C4B63_13g263 (Mannosyltransferase) in Trypanosoma cruzi

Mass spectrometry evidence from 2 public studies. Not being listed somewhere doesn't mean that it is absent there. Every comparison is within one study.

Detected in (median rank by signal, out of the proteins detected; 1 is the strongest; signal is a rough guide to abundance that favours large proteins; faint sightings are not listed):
• cultured cells (Trypanosoma cruzi with Rattus norvegicus); rank 760 of 3100 (1 study)
• trypomastigotes; rank 900 of 2300 (1 study)
• cultured cells; rank 1100 of 3200 (1 study)

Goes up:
• amastigotes vs epimastigotes [Trypanosoma cruzi Sylvio X10 amastigotes purified from infected H9-C2 cardiomyocyte cultures vs Trypanosoma cruzi Sylvio X10 epimastigotes from axenic culture]: 1.6× (n=4)
• cell-derived trypomastigotes vs epimastigotes [Trypanosoma cruzi Sylvio X10 cell culture-derived trypomastigotes from infected H9-C2 cardiomyocyte cultures vs Trypanosoma cruzi Sylvio X10 epimastigotes from axenic culture]: 1.3× (n=4)

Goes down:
• metacyclic trypomastigotes vs epimastigotes [Trypanosoma cruzi Sylvio X10 metacyclic trypomastigotes purified from culture vs Trypanosoma cruzi Sylvio X10 epimastigotes from axenic culture]: 1.6× (n=4)